Title: Protein content of mouse intestinal organoids kept in a crypt-like state (rows 1–216 of 4551)

Small-intestinal crypts containing Lgr5+ stem cells were isolated from mice and grown as three-dimensional mini-gut organoids in Matrigel. For three days the medium held EGF, Noggin, R-spondin and the GSK3 inhibitor CHIR99021. CHIR99021 drives Wnt signalling and keeps the cultures in an undifferentiated, proliferative, crypt-like state. Whole organoid lysates were measured by label-free mass spectrometry.

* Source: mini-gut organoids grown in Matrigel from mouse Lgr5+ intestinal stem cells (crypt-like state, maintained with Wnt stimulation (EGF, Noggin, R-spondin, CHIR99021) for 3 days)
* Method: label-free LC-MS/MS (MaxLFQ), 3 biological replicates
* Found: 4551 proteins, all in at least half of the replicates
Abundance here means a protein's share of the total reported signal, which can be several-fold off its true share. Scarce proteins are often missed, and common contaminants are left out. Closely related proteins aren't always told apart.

1. Keratin, type II cytoskeletal 8 (Krt8)	38000 ppm
2. Histone H4 (H4c1)	29000 ppm
3. Keratin, type I cytoskeletal 19 (Krt19)	27000 ppm
4. Keratin, type I cytoskeletal 18 (Krt18)	13000 ppm
5. Elongation factor 1-alpha 1 (Eef1a1)	13000 ppm
6. Glyceraldehyde-3-phosphate dehydrogenase (Gapdh)	11000 ppm
7. Myosin-9 (Myh9)	11000 ppm
8. Heat shock protein HSP 90-beta (Hsp90ab1)	9500 ppm
9. Histone H1.2 (H1-2)	9400 ppm
10. Heat shock cognate 71 kDa protein (Hspa8)	9300 ppm
11. Histone H2AX (H2ax)	9200 ppm
12. Pyruvate kinase PKM (Pkm)	8600 ppm
13. Keratin, type II cytoskeletal 7 (Krt7)	8100 ppm
14. 60 kDa heat shock protein, mitochondrial (Hspd1)	7800 ppm
15. Alpha-enolase (Eno1)	7100 ppm
16. ATP synthase F(1) complex subunit alpha, mitochondrial (Atp5f1a)	6800 ppm
17. ADP/ATP translocase 2 (Slc25a5)	6300 ppm
18. ATP synthase F(1) complex catalytic subunit beta, mitochondrial (Atp5f1b)	6000 ppm
19. Fructose-bisphosphate aldolase A (Aldoa)	5900 ppm
20. Carbamoyl-phosphate synthase [ammonia], mitochondrial (Cps1)	5500 ppm
21. Protein disulfide-isomerase A3 (Pdia3)	5400 ppm
22. Endoplasmic reticulum chaperone BiP (Hspa5)	5200 ppm
23. Filamin-B (Flnb)	5100 ppm
24. Stress-70 protein, mitochondrial (Hspa9)	5000 ppm
25. Protein disulfide-isomerase (P4hb)	4900 ppm
26. Elongation factor 2 (Eef2)	4600 ppm
27. Transketolase (Tkt)	4600 ppm
28. Nucleophosmin (Npm1)	4500 ppm
29. Heterogeneous nuclear ribonucleoproteins A2/B1 (Hnrnpa2b1)	4500 ppm
30. L-lactate dehydrogenase A chain (Ldha)	4300 ppm
31. Ornithine aminotransferase, mitochondrial (Oat)	4100 ppm
32. Prothymosin alpha (Ptma)	4100 ppm
33. Phosphoglycerate kinase 1 (Pgk1)	4000 ppm
34. Triosephosphate isomerase (Tpi1)	3900 ppm
35. Malate dehydrogenase, mitochondrial (Mdh2)	3900 ppm
36. Nucleolin (Ncl)	3900 ppm
37. Galectin-4 (Lgals4)	3800 ppm
38. Heterogeneous nuclear ribonucleoprotein A3 (Hnrnpa3)	3700 ppm
39. Peptidyl-prolyl cis-trans isomerase A (Ppia)	3700 ppm
40. Sodium/potassium-transporting ATPase subunit alpha-1 (Atp1a1)	3700 ppm
41. Peroxiredoxin-1 (Prdx1)	3600 ppm
42. Endoplasmin (Hsp90b1)	3600 ppm
43. Heterogeneous nuclear ribonucleoprotein U (Hnrnpu)	3500 ppm
44. Annexin A2 (Anxa2)	3400 ppm
45. Clathrin heavy chain 1 (Cltc)	3200 ppm
46. Calreticulin (Calr)	3100 ppm
47. Histone H1.4 (H1-4)	3100 ppm
48. Annexin A4 (Anxa4)	3000 ppm
49. Exportin-2 (Cse1l)	2800 ppm
50. Fatty acid synthase (Fasn)	2700 ppm
51. Aldehyde dehydrogenase X, mitochondrial (Aldh1b1)	2600 ppm
52. Large ribosomal subunit protein uL3 (Rpl3)	2600 ppm
53. Large ribosomal subunit protein eL8 (Rpl7a)	2600 ppm
54. 14-3-3 protein zeta/delta (Ywhaz)	2600 ppm
55. Alpha-actinin-4 (Actn4)	2600 ppm
56. Small ribosomal subunit protein eS1 (Rps3a)	2500 ppm
57. Heterogeneous nuclear ribonucleoprotein K (Hnrnpk)	2400 ppm
58. Eukaryotic initiation factor 4A-I (Eif4a1)	2400 ppm
59. Large ribosomal subunit protein uL4 (Rpl4)	2300 ppm
60. Transitional endoplasmic reticulum ATPase (Vcp)	2300 ppm
61. Large ribosomal subunit protein uL30 (Rpl7)	2300 ppm
62. Small ribosomal subunit protein uS4 (Rps9)	2300 ppm
63. Epiplakin (Eppk1)	2300 ppm
64. Small ribosomal subunit protein eS4 (Rps4x)	2300 ppm
65. Plectin (Plec)	2300 ppm
66. Large ribosomal subunit protein eL6 (Rpl6)	2300 ppm
67. Galectin-2 (Lgals2)	2200 ppm
68. Histone H1.5 (H1-5)	2200 ppm
69. Villin-1 (Vil1)	2100 ppm
70. 14-3-3 protein epsilon (Ywhae)	2100 ppm
71. Heterogeneous nuclear ribonucleoprotein M (Hnrnpm)	2100 ppm
72. Intelectin-1a (Itln1)	2100 ppm
73. Myb-binding protein 1A (Mybbp1a)	2100 ppm
74. Aconitate hydratase, mitochondrial (Aco2)	2100 ppm
75. Small ribosomal subunit protein uS3 (Rps3)	2100 ppm
76. Lamin-B1 (Lmnb1)	2100 ppm
77. Large ribosomal subunit protein eL18 (Rpl18)	2000 ppm
78. Cofilin-1 (Cfl1)	2000 ppm
79. T-complex protein 1 subunit gamma (Cct3)	2000 ppm
80. Probable ATP-dependent RNA helicase DDX5 (Ddx5)	1900 ppm
81. Cytoplasmic dynein 1 heavy chain 1 (Dync1h1)	1900 ppm
82. Serine hydroxymethyltransferase, mitochondrial (Shmt2)	1900 ppm
83. 6-phosphogluconate dehydrogenase, decarboxylating (Pgd)	1800 ppm
84. Large ribosomal subunit protein P2 (Rplp2)	1800 ppm
85. Small ribosomal subunit protein uS13 (Rps18)	1800 ppm
86. Succinate dehydrogenase [ubiquinone] flavoprotein subunit, mitochondrial (Sdha)	1800 ppm
87. Dolichyl-diphosphooligosaccharide--protein glycosyltransferase subunit 1 (Rpn1)	1800 ppm
88. Small ribosomal subunit protein uS2 (Rpsa)	1800 ppm
89. Small ribosomal subunit protein uS5 (Rps2)	1700 ppm
90. Heat shock protein HSP 90-alpha (Hsp90aa1)	1700 ppm
91. Polypyrimidine tract-binding protein 1 (Ptbp1)	1700 ppm
92. Heterogeneous nuclear ribonucleoprotein A1 (Hnrnpa1)	1700 ppm
93. Spectrin alpha chain, non-erythrocytic 1 (Sptan1)	1700 ppm
94. Tubulin beta-5 chain (Tubb5)	1700 ppm
95. Non-selective voltage-gated ion channel VDAC1 (Vdac1)	1700 ppm
96. Non-selective voltage-gated ion channel VDAC2 (Vdac2)	1700 ppm
97. Large ribosomal subunit protein uL10 (Rplp0)	1700 ppm
98. Protein S100-A6 (S100a6)	1600 ppm
99. Filamin-A (Flna)	1600 ppm
100. Splicing factor, proline- and glutamine-rich (Sfpq)	1600 ppm
101. Ubiquitin-like modifier-activating enzyme 1 (Uba1)	1600 ppm
102. Calmodulin-3 (Calm3/Calm2/Calm1)	1600 ppm
103. Myosin-14 (Myh14)	1600 ppm
104. Solute carrier family 25 member 3 (Slc25a3)	1600 ppm
105. Citrate synthase, mitochondrial (Cs)	1600 ppm
106. T-complex protein 1 subunit beta (Cct2)	1600 ppm
107. Calnexin (Canx)	1600 ppm
108. Protein disulfide-isomerase A4 (Pdia4)	1600 ppm
109. Glucose-6-phosphate isomerase (Gpi)	1600 ppm
110. High mobility group protein B1 (Hmgb1)	1600 ppm
111. Cytochrome b-c1 complex subunit 2, mitochondrial (Uqcrc2)	1600 ppm
112. Large ribosomal subunit protein eL15 (Rpl15)	1600 ppm
113. Trifunctional enzyme subunit alpha, mitochondrial (Hadha)	1600 ppm
114. Desmoplakin (Dsp)	1500 ppm
115. Small ribosomal subunit protein eS7 (Rps7)	1500 ppm
116. ATP synthase peripheral stalk subunit OSCP, mitochondrial (Atp5po)	1500 ppm
117. Spectrin beta chain, non-erythrocytic 1 (Sptbn1)	1500 ppm
118. Catenin alpha-1 (Ctnna1)	1500 ppm
119. Prohibitin-2 (Phb2)	1500 ppm
120. Elongation factor Tu, mitochondrial (Tufm)	1500 ppm
121. Nucleoside diphosphate kinase A (Nme1)	1500 ppm
122. ATP-dependent RNA helicase DDX3X (Ddx3x/D1Pas1)	1500 ppm
123. Delta-1-pyrroline-5-carboxylate synthase (Aldh18a1)	1400 ppm
124. SERPINE1 mRNA-binding protein 1 (Serbp1)	1400 ppm
125. Glutathione S-transferase P 1 (Gstp1)	1400 ppm
126. Annexin A1 (Anxa1)	1400 ppm
127. Aspartate aminotransferase, mitochondrial (Got2)	1400 ppm
128. Small ribosomal subunit protein RACK1 (Rack1)	1400 ppm
129. Large ribosomal subunit protein eL13 (Rpl13)	1400 ppm
130. T-complex protein 1 subunit delta (Cct4)	1400 ppm
131. Large ribosomal subunit protein uL2 (Rpl8)	1400 ppm
132. Prohibitin 1 (Phb1)	1400 ppm
133. T-complex protein 1 subunit theta (Cct8)	1400 ppm
134. Phosphoglycerate mutase 1 (Pgam1)	1400 ppm
135. GTP-binding nuclear protein Ran (Ran)	1400 ppm
136. Heterogeneous nuclear ribonucleoprotein H (Hnrnph1)	1300 ppm
137. Elongation factor 1-gamma (Eef1g)	1300 ppm
138. Tropomyosin alpha-3 chain (Tpm3)	1300 ppm
139. Heterogeneous nuclear ribonucleoprotein L (Hnrnpl)	1300 ppm
140. Small ribosomal subunit protein eS19 (Rps19)	1300 ppm
141. Small ribosomal subunit protein uS17 (Rps11)	1300 ppm
142. Laminin subunit alpha-1 (Lama1)	1300 ppm
143. Staphylococcal nuclease domain-containing protein 1 (Snd1)	1300 ppm
144. Transaldolase (Taldo1)	1300 ppm
145. Polyadenylate-binding protein 1 (Pabpc1)	1300 ppm
146. Thioredoxin (Txn)	1300 ppm
147. Profilin-1 (Pfn1)	1300 ppm
148. Small ribosomal subunit protein eS8 (Rps8)	1300 ppm
149. Heterogeneous nuclear ribonucleoprotein F (Hnrnpf)	1200 ppm
150. Glycerol-3-phosphate dehydrogenase, mitochondrial (Gpd2)	1200 ppm
151. 10 kDa heat shock protein, mitochondrial (Hspe1)	1200 ppm
152. Aldehyde dehydrogenase, mitochondrial (Aldh2)	1200 ppm
153. Small ribosomal subunit protein uS15 (Rps13)	1200 ppm
154. Small ribosomal subunit protein uS9 (Rps16)	1200 ppm
155. Transgelin-2 (Tagln2)	1200 ppm
156. Cytochrome b-c1 complex subunit 1, mitochondrial (Uqcrc1)	1200 ppm
157. Leucine-rich PPR motif-containing protein, mitochondrial (Lrpprc)	1200 ppm
158. Neutral alpha-glucosidase AB (Ganab)	1200 ppm
159. ATP-dependent RNA helicase A (Dhx9)	1200 ppm
160. Heat shock 70 kDa protein 4 (Hspa4)	1200 ppm
161. Ezrin (Ezr)	1200 ppm
162. Endoplasmic reticulum aminopeptidase 1 (Erap1)	1200 ppm
163. Ribosome-binding protein 1 (Rrbp1)	1200 ppm
164. C-1-tetrahydrofolate synthase, cytoplasmic (Mthfd1)	1200 ppm
165. Large ribosomal subunit protein uL18 (Rpl5)	1200 ppm
166. Lysozyme C-1 (Lyz1)	1100 ppm
167. Catenin beta-1 (Ctnnb1)	1100 ppm
168. Valine--tRNA ligase (Vars1)	1100 ppm
169. Epithelial cell adhesion molecule (Epcam)	1100 ppm
170. Small ribosomal subunit protein eS6 (Rps6)	1100 ppm
171. Heterogeneous nuclear ribonucleoprotein A/B (Hnrnpab)	1100 ppm
172. Prelamin-A/C (Lmna)	1100 ppm
173. Proliferation-associated protein 2G4 (Pa2g4)	1100 ppm
174. Y-box-binding protein 1 (Ybx1)	1100 ppm
175. Alpha-actinin-1 (Actn1)	1100 ppm
176. Peroxiredoxin-6 (Prdx6)	1100 ppm
177. Myosin light polypeptide 6 (Myl6)	1100 ppm
178. Adenosylhomocysteinase (Ahcy)	1100 ppm
179. Catenin delta-1 (Ctnnd1)	1100 ppm
180. Large ribosomal subunit protein uL16 (Rpl10)	1100 ppm
181. Large ribosomal subunit protein uL5 (Rpl11)	1100 ppm
182. T-complex protein 1 subunit zeta (Cct6a)	1100 ppm
183. Destrin (Dstn)	1100 ppm
184. T-complex protein 1 subunit eta (Cct7)	1100 ppm
185. Isocitrate dehydrogenase [NADP], mitochondrial (Idh2)	1100 ppm
186. Hypoxia up-regulated protein 1 (Hyou1)	1100 ppm
187. ATP synthase peripheral stalk subunit d, mitochondrial (Atp5pd)	1100 ppm
188. Dolichyl-diphosphooligosaccharide--protein glycosyltransferase subunit 2 (Rpn2)	1100 ppm
189. Ras GTPase-activating-like protein IQGAP1 (Iqgap1)	1000 ppm
190. Large ribosomal subunit protein eL28 (Rpl28)	1000 ppm
191. UDP-glucuronosyltransferase 1A7 (Ugt1a7)	1000 ppm
192. Large ribosomal subunit protein uL11 (Rpl12)	1000 ppm
193. Creatine kinase U-type, mitochondrial (Ckmt1)	1000 ppm
194. Poly(rC)-binding protein 1 (Pcbp1)	1000 ppm
195. Eukaryotic translation initiation factor 5A-1 (Eif5a/Eif5a2)	1000 ppm
196. Nucleolar RNA helicase 2 (Ddx21)	1000 ppm
197. T-complex protein 1 subunit epsilon (Cct5)	1000 ppm
198. Bifunctional glutamate/proline--tRNA ligase (Eprs1)	990 ppm
199. Large ribosomal subunit protein eL27 (Rpl27)	980 ppm
200. T-complex protein 1 subunit alpha (Tcp1)	980 ppm
201. Peroxiredoxin-2 (Prdx2)	980 ppm
202. MICOS complex subunit Mic60 (Immt)	970 ppm
203. Cadherin-17 (Cdh17)	970 ppm
204. Fructose-bisphosphate aldolase B (Aldob)	970 ppm
205. Histone H1.1 (H1-1)	960 ppm
206. Large ribosomal subunit protein uL23 (Rpl23a)	960 ppm
207. Small ribosomal subunit protein uS7 (Rps5)	960 ppm
208. Chloride intracellular channel protein 1 (Clic1)	960 ppm
209. Heterogeneous nuclear ribonucleoproteins C1/C2 (Hnrnpc)	960 ppm
210. Leucine-rich repeat-containing protein 59 (Lrrc59)	950 ppm
211. Protein disulfide-isomerase A6 (Pdia6)	950 ppm
212. Small ribosomal subunit protein eS17 (Rps17)	940 ppm
213. Large ribosomal subunit protein eL20 (Rpl18a)	930 ppm
214. Peptidyl-prolyl cis-trans isomerase B (Ppib)	930 ppm
215. Large ribosomal subunit protein uL22 (Rpl17)	910 ppm
216. Transcription intermediary factor 1-beta (Trim28)	910 ppm

Simple-epithelium keratins 8, 18 and 19 sit at the top, alongside histones and core glycolytic and chaperone proteins, as expected for proliferating epithelial cells. Intestinal identity shows in galectin-4 and in carbamoyl-phosphate synthase 1 and ornithine aminotransferase, enzymes the small-intestinal epithelium uses to make citrulline. Recovery from Matrigel may carry over small amounts of matrix proteins.